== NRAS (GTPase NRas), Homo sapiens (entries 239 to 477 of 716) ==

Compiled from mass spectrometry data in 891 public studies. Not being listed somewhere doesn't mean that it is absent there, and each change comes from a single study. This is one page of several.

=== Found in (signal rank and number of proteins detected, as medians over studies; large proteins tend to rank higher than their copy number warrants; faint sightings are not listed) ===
ALL-SIL cells — no. 1500 of 3300 (1 study)
MEL202 R625G-DEG cells — no. 2400 of 7900 (1 study)
A549 cells (Homo sapiens with Severe acute respiratory syndrome coronavirus 2) — no. 1800 of 4500 (3 studies, 1600 to 3000)
Caki-1 cells — no. 1600 of 3400 (1 study)
Ewing sarcoma xenograft tumors (Homo sapiens with Mus musculus) — no. 2000 of 5600 (1 study)
JSQ-3 cells — no. 1500 of 3300 (1 study)
neutrophils — no. 1500 of 3200 (3 studies, 1200 to 1700)
prostate cancer cells — no. 2500 of 8400 (2 studies, 1700 to 3200)
A-498 cells — no. 2000 of 5300 (2 studies, 1600 to 2400)
lymphoblastoid cells — no. 1600 of 3600 (2 studies, 1600 to 1700)
LNCaP cells — no. 2200 of 6400 (4 studies, 1200 to 3900)
double-positive cells — no. 2100 of 5800 (1 study)
retina — no. 1200 of 2100 (1 study)
K562 cells — no. 2100 of 6000 (18 studies, middle half 1400 to 2600)
ERα-CALUX cells — no. 1900 of 4700 (1 study)
MDA-MB-231 cells — no. 1900 of 4700 (27 studies, middle half 1400 to 3000)
HEK293T cells — no. 2100 of 5600 (32 studies, middle half 1600 to 2700)
mammary xenograft tumor (Homo sapiens with Mus musculus) — no. 2500 of 8100 (1 study)
cerebral cortex — no. 2200 of 6200 (2 studies, 1700 to 2600)
neural stem cell spheroids — no. 1400 of 2600 (1 study)
HFFF2 cells (Homo sapiens with Human betaherpesvirus 5) — no. 2300 of 6800 (1 study)
KARPAS-45 cells — no. 1600 of 3400 (1 study)
Ishikawa cells — no. 2000 of 5400 (2 studies, 1400 to 2700)
MDA-MB-468 cells — no. 2000 of 5400 (4 studies, 1600 to 4300)
platelets — no. 1700 of 3800 (2 studies, 1400 to 2100)
pleura — no. 2100 of 5500 (1 study)
MIA PaCa-2 cells — no. 2200 of 6000 (4 studies, 1300 to 2700)
HUVEC-CS cells — no. 2200 of 5900 (1 study)
786-O cells — no. 1200 of 1900 (2 studies, 1100 to 1300)
kidney — no. 1600 of 3200 (2 studies, 1400 to 1700)
fibroblasts (Homo sapiens with Murine respirovirus) — no. 2400 of 7300 (1 study)
THP-1 cells (Homo sapiens with Semliki Forest virus) — no. 2000 of 4900 (1 study)
urothelial tumor cells — no. 1700 of 3700 (1 study)
astrocytes (Homo sapiens with Human immunodeficiency virus 1 with Severe acute respiratory syndrome coronavirus 2) — no. 2100 of 5600 (1 study)
anus — no. 1400 of 2600 (1 study)
endometrium — no. 1800 of 4000 (1 study)
PSN1 cells — no. 2700 of 8900 (1 study)
glioblastoma tumor — no. 1600 of 3100 (1 study)
MDA-MB-415 cells — no. 1800 of 4000 (1 study)
tumor pericytes — no. 2100 of 5600 (1 study)
naive T cells — no. 2100 of 5400 (1 study)
urothelial tumoroids — no. 1800 of 3800 (1 study)
LNCaP-abl cells — no. 1300 of 1900 (1 study)
mesenchymal stem cells — no. 2100 of 5100 (4 studies, 1700 to 4100)
pancreatic duct-like organoids — no. 2000 of 5000 (2 studies, 1700 to 2400)
P12-ICHIKAWA cells — no. 1700 of 3300 (1 study)
nasal mucosa — no. 1800 of 4000 (1 study)
T47D cells — no. 1900 of 4300 (4 studies, 920 to 3100)
AML blasts — no. 2200 of 5800 (2 studies, 2200 to 2300)
infected red blood cells (Plasmodium falciparum with Homo sapiens) — no. 1300 of 1900 (1 study)
HBEC3-KT cells — no. 2000 of 4600 (1 study)
substantia nigra — no. 1700 of 3200 (2 studies, 770 to 2600)
CD3+ T cells — no. 1600 of 3100 (1 study)
intestinal organoid monolayers (Homo sapiens with microbial community) — no. 2300 of 6300 (1 study)
foreskin fibroblasts — no. 1800 of 3900 (2 studies, 1600 to 2100)
cardiac microtissues — no. 1600 of 2800 (1 study)
EGI-1 cells — no. 2200 of 5800 (1 study)
skeletal muscle myotubes — no. 1800 of 3600 (1 study)
ACHN cells — no. 1700 of 3400 (1 study)
mesangial cells — no. 2400 of 6800 (1 study)
appendix — no. 1300 of 2000 (1 study)
pancreatic neuroendocrine neoplasm — no. 2500 of 7000 (1 study)
mitral valve — no. 1600 of 3000 (1 study)
PeTa cells — no. 1800 of 3700 (1 study)
SH-SY5Y cells — no. 2600 of 7300 (12 studies, middle half 1700 to 3500)
WaGa cells (Homo sapiens with Merkel cell polyomavirus) — no. 1900 of 4000 (1 study)
MCF10A cells — no. 1800 of 3400 (7 studies, 740 to 3400)
blood neutrophils — no. 1900 of 4000 (7 studies, 940 to 2800)
CD4+ CAR-T cells — no. 2200 of 5100 (1 study)
cardiac organoids — no. 2100 of 5000 (2 studies, 1500 to 2700)
myotubes — no. 1800 of 3700 (2 studies, 1200 to 2500)
MOLT-16 cells — no. 1800 of 3400 (1 study)
PEER cells — no. 1800 of 3400 (1 study)
DLD-1 cells — no. 2900 of 9300 (2 studies, 2200 to 3700)
mature monocyte-derived dendritic cells — no. 1900 of 3800 (1 study)
HMy2.C1R cells — no. 2700 of 7700 (1 study)
AC16 cells — no. 2500 of 6500 (2 studies, 2000 to 3000)
HAP1 cells — no. 2600 of 7400 (6 studies, 970 to 4600)
OCI cells — no. 1700 of 2900 (1 study)
HFF-1 cells — no. 2300 of 5400 (3 studies, 1100 to 3400)
LS1034 cells — no. 2800 of 7900 (1 study)
left ventricle — no. 2300 of 5500 (2 studies, 2200 to 2400)
monocyte-derived mature dendritic cells — no. 1900 of 3900 (1 study)
Huh7 cells (Homo sapiens with Severe acute respiratory syndrome coronavirus 2) — no. 2400 of 5900 (2 studies, 1500 to 3300)
kidney tubulointerstitium — no. 2600 of 6800 (1 study)
HMC3 cells — no. 2800 of 8100 (2 studies, 1000 to 4600)
memory T cells — no. 2300 of 5500 (1 study)
GSC456 glioblastoma stem cells — no. 2600 of 7000 (1 study)
A549-ACE2 cells — no. 2300 of 5100 (1 study)
urothelial cells — no. 2700 of 7500 (1 study)
astrocytes (Homo sapiens with Severe acute respiratory syndrome coronavirus 2) — no. 2400 of 5600 (1 study)
gingival fibroblasts (Homo sapiens with Human alphaherpesvirus 1) — no. 2300 of 5200 (1 study)
A549-ACE2 cells (Homo sapiens with Severe acute respiratory syndrome coronavirus 2) — no. 2300 of 5200 (1 study)
Burkitt lymphoma tumor — no. 2200 of 4900 (1 study)
melanoma — no. 2800 of 7300 (3 studies, 1400 to 3400)
activated CD4+ T cells — no. 1900 of 3400 (1 study)
urothelial cells (Homo sapiens with BK polyomavirus) — no. 2800 of 7500 (1 study)
differentiated neurons — no. 1800 of 3200 (1 study)
mature monocyte-derived dendritic cells (Homo sapiens with human herpesvirus 1) — no. 2000 of 3800 (1 study)
SaOS-2 cells — no. 2400 of 5400 (2 studies, 830 to 3900)
Huh1 cells — no. 2500 of 5900 (2 studies, 2400 to 2600)
Caki-2 cells — no. 1900 of 3300 (1 study)
trophectoderm stem cells — no. 1800 of 3000 (1 study)
NCI-H929 cells — no. 3000 of 8500 (1 study)
colon goblet cells — no. 2700 of 6800 (1 study)
2102Ep cells — no. 1800 of 3200 (1 study)
thymus — no. 1800 of 3100 (1 study)
JeKo-1 cells — no. 2400 of 5500 (1 study)
high-grade glioma — no. 1900 of 3500 (2 studies, 990 to 2900)
midbrain organoids — no. 2200 of 4400 (2 studies, 1000 to 3400)
mature monocyte-derived dendritic cells (Homo sapiens with human herpesvirus 2) — no. 2100 of 3800 (1 study)
thyroid gland — no. 2100 of 4000 (1 study)
monocyte-derived mature dendritic cells (Homo sapiens with Human alphaherpesvirus 1) — no. 2100 of 3900 (1 study)
entorhinal cortex — no. 2300 of 4800 (1 study)
BT40 cells — no. 2300 of 4600 (1 study)
TEX cells — no. 2800 of 6800 (1 study)
peripheral blood leukemia cells — no. 2500 of 5600 (3 studies, 2300 to 2700)
SW620 cells — no. 2900 of 7200 (2 studies, 2500 to 3200)
HL-60 cells — no. 2500 of 5700 (3 studies, 2100 to 3900)
RKO cells — no. 2200 of 4300 (2 studies, 520 to 3900)
myoblasts (Homo sapiens with Zika virus) — no. 1900 of 3300 (1 study)
monocyte-derived mature dendritic cells (Homo sapiens with Human alphaherpesvirus 2) — no. 2100 of 3900 (1 study)
A549 cells — no. 2800 of 6700 (18 studies, middle half 1700 to 3300)
H226 cells — no. 1900 of 3100 (1 study)
HSMM-C3 cells — no. 2200 of 4100 (1 study)
QBI-293 cells — no. 2900 of 7000 (1 study)
keratinocytes — no. 2200 of 4000 (3 studies, 370 to 2200)
white matter — no. 2900 of 6900 (1 study)
iPSC-derived myoblasts — no. 2600 of 5700 (1 study)
blood platelets — no. 2200 of 4100 (1 study)
92-1 cells — no. 1900 of 2900 (1 study)
induced regulatory T cells — no. 2000 of 3500 (1 study)
HCT116 cells — no. 2700 of 5900 (18 studies, middle half 1800 to 3600)
Ewing sarcoma cells — no. 3000 of 7300 (1 study)
2-cell embryo — no. 2700 of 6100 (1 study)
HUVEC — no. 2800 of 6500 (3 studies, 920 to 3800)
ovarian tumor — no. 3000 of 7300 (3 studies, 2100 to 5000)
proximal tubular epithelial cells — no. 2800 of 6400 (1 study)
pancreatic stellate cells — no. 2300 of 4200 (1 study)
HFFF-TERT fibroblasts (Homo sapiens with Vaccinia virus) — no. 2900 of 6900 (2 studies, 1600 to 4200)
breast — no. 2700 of 5900 (3 studies, 1700 to 2800)
MM.1S cells — no. 2600 of 5400 (5 studies, 1300 to 5000)
JJN-3 cells — no. 3200 of 8400 (1 study)
HEK293 Flp-In cells — no. 3300 of 8400 (1 study)
iPSC-derived retinal pigment epithelium — no. 3100 of 7600 (1 study)
GAMG cells — no. 3000 of 7000 (2 studies, 2200 to 3700)
iPSC-derived neurons — no. 2900 of 6600 (5 studies, 1300 to 4200)
iPSC-derived podocytes — no. 2100 of 3400 (1 study)
LM2 cells — no. 3100 of 7400 (1 study)
peripheral blood AML blasts — no. 2700 of 5500 (1 study)
renal proximal tubular epithelial cells — no. 3100 of 7500 (1 study)
patient-derived tumoroids — no. 2900 of 6600 (1 study)
N/TERT keratinocytes — no. 2500 of 4700 (1 study)
jejunal enterocytes — no. 2800 of 6200 (1 study)
HFFF-TERT fibroblasts — no. 3000 of 6900 (2 studies, 1800 to 4200)
OKF6/TERT1 cells — no. 2300 of 4100 (1 study)
SF188 cells — no. 1900 of 2800 (1 study)
colon cancer cells — no. 2800 of 6100 (1 study)
renal proximal tubular epithelial cells (Homo sapiens with BK polyomavirus) — no. 3200 of 7500 (1 study)
cartilage chondrocytes — no. 2000 of 3100 (1 study)
LM3 cells — no. 2600 of 5300 (1 study)
neuroepithelial stem cells — no. 2100 of 3200 (1 study)
testis — no. 2800 of 5700 (1 study)
PNT1A cells — no. 2700 of 5300 (1 study)
NCI-H1568 cells — no. 3100 of 7200 (1 study)
germinal vesicle oocytes — no. 2900 of 6000 (1 study)
CD34+ bone marrow cells — no. 2400 of 4100 (1 study)
UPMM3 cells — no. 2100 of 3200 (1 study)
UM-UC-3 cells — no. 2100 of 3100 (1 study)
nasal epithelium ALI culture — no. 2400 of 4300 (1 study)
Huh7 xenograft tumor (Homo sapiens with Mus musculus) — no. 2500 of 4400 (1 study)
bladder cancer cell lines — no. 2600 of 4900 (1 study)
VCaP cells — no. 3200 of 7100 (1 study)
RH36 cells — no. 2500 of 4300 (1 study)
HFFF-TERT fibroblasts (Homo sapiens with Human betaherpesvirus 5) — no. 3200 of 7000 (2 studies, 2200 to 4100)
SeAx cells — no. 2200 of 3500 (1 study)
D283 Med cells — no. 3700 of 9600 (1 study)
H460 cells — no. 2100 of 3000 (1 study)
jejunal enteroids — no. 3100 of 6700 (1 study)
SW1463 cells — no. 3500 of 8600 (1 study)
A375 cells — no. 3000 of 6100 (9 studies, middle half 1900 to 3300)
lung — no. 3200 of 6700 (4 studies, 960 to 5000)
U1 cells (Homo sapiens with Human immunodeficiency virus 1) — no. 3100 of 6400 (1 study)
nasal epithelium ALI culture (Homo sapiens with Severe acute respiratory syndrome coronavirus 2) — no. 2500 of 4300 (1 study)
U937 cells — no. 3100 of 6400 (3 studies, 2600 to 4700)
premotor cortex — no. 2400 of 3700 (1 study)
jejunal mucosa — no. 3100 of 6400 (1 study)
colon — no. 2300 of 3500 (2 studies, 1600 to 3100)
transplanted colon organoids — no. 3200 of 6700 (1 study)
hepatocytes — no. 2500 of 4100 (2 studies, 1500 to 3500)
RPTEC/TERT1 cells — no. 2500 of 4000 (1 study)
NCI-H660 cells — no. 3800 of 9500 (1 study)
placenta barrier model — no. 3300 of 7000 (1 study)
Flp-In 293 cells — no. 3500 of 7700 (1 study)
peripheral blood mononuclear cells — no. 3200 of 6500 (2 studies, 2300 to 4200)
A375R cells — no. 3000 of 5600 (1 study)
SK-N-BE(2) cells — no. 3300 of 6600 (2 studies, 2900 to 3600)
CA1 region of hippocampus — no. 3000 of 5300 (1 study)
liver spheroids — no. 3100 of 5900 (1 study)
SK-HEP-1 cells — no. 2500 of 3600 (1 study)
enteroids — no. 3300 of 6300 (1 study)
OV81.2 cells — no. 3500 of 7200 (1 study)
brain organoids (Homo sapiens with Oropouche virus) — no. 3000 of 5200 (1 study)
KYSE-270 cells — no. 3800 of 8300 (1 study)
neurons — no. 3200 of 5800 (1 study)
293T cells — no. 3100 of 5400 (2 studies, 2000 to 4200)
pericytes — no. 3400 of 6500 (1 study)
articular chondrocytes — no. 3600 of 7200 (1 study)
SK-N-SH cells (Homo sapiens with Severe acute respiratory syndrome coronavirus 2) — no. 2900 of 4600 (1 study)
SNU-C5 cells (Homo sapiens with Escherichia coli) — no. 4000 of 9100 (1 study)
1321N1 cells — no. 4400 of 11000 (1 study)
CD34+ hematopoietic stem/progenitor cells — no. 3600 of 7000 (1 study)
T2 cells — no. 2900 of 4700 (1 study)
pancreatic cancer cells — no. 3600 of 7000 (2 studies, 3300 to 3900)
HPNE cells — no. 3000 of 4900 (1 study)
carotid atherosclerotic plaque — no. 2900 of 4400 (1 study)
RC-K8 cells — no. 3800 of 7800 (1 study)
pericytes (Homo sapiens with Severe acute respiratory syndrome coronavirus 2) — no. 3500 of 6500 (1 study)
hippocampus — no. 2800 of 4200 (3 studies, 1300 to 3100)
lung tumor — no. 3500 of 6600 (3 studies, 2200 to 3800)
colon organoids — no. 3800 of 7500 (1 study)
EBC-1 cells — no. 3100 of 5000 (2 studies, 1600 to 4600)
Calu-3 cells — no. 3800 of 7400 (2 studies, 3500 to 4100)
pericytes (Homo sapiens with Human immunodeficiency virus 1 with Severe acute respiratory syndrome coronavirus 2) — no. 3600 of 6500 (1 study)
Mast97 cells — no. 4100 of 8700 (1 study)
vertebra — no. 3400 of 5700 (1 study)
Calu-3 cells (Homo sapiens with Severe acute respiratory syndrome coronavirus 2) — no. 3900 of 7500 (2 studies, 3500 to 4200)
metastatic pancreatic ductal adenocarcinoma tumor — no. 3700 of 7000 (1 study)
KCNR cells — no. 4200 of 8700 (1 study)
MCF7 and T47D cells — no. 3900 of 7400 (1 study)
thoracic aorta — no. 3700 of 6800 (1 study)
SNU-C5 cells — no. 4000 of 8000 (1 study)
intestinal epithelial cell monolayers — no. 3400 of 5500 (1 study)
PC-3 cells — no. 3800 of 6900 (3 studies, 1300 to 5400)
ovarian carcinoma — no. 3000 of 4400 (1 study)
prefrontal cortex — no. 4200 of 8500 (1 study)
fibroblasts (Homo sapiens with human cytomegalovirus) — no. 3700 of 6600 (1 study)
retinal pigment epithelium — no. 3900 of 7100 (1 study)
CD4+CCR6+ T cells — no. 3300 of 5000 (1 study)